== MEF1 Elongation factor G, mitochondrial, Rhodotorula toruloides [M7X2J1] ==

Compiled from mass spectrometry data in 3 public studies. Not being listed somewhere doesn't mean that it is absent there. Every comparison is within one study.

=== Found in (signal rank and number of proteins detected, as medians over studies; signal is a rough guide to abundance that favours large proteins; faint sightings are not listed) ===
• cultured cells: #570 of 2800 (3 studies, 510 to 740)

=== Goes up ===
• adapted strain with 20 mmol/L H2O2 (171 h) vs parental strain without H2O2 (168 h), both in late stationary phase, in Rhodotorula toruloides cells grown on xylose in batch bioreactors: 2.1× (n=3)

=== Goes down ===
• xylose vs glucose as sole carbon source, in Rhodotorula toruloides CBS 14 cells grown in batch bioreactor cultures under nitrogen limitation: 2.1× (n=3)
• 120 h stationary phase vs 48 h exponential phase, in Rhodotorula toruloides cells grown on xylose in batch bioreactors: 3.5× (n=3)
• 168 h late stationary phase vs 48 h exponential phase, in Rhodotorula toruloides cells grown on xylose in batch bioreactors: 4.4× (n=3)